gst-43, Glutathione S-Transferase, Caenorhabditis elegans

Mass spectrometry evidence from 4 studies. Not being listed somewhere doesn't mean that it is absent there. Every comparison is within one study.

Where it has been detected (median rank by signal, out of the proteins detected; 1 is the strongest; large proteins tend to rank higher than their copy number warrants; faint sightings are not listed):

- whole organism [rank 2600 of 5300 (1 study)]
- dauer larva [rank 2100 of 3100 (1 study)]
- whole animal [rank 3100 of 5200 (2 studies, 2800 to 3400)]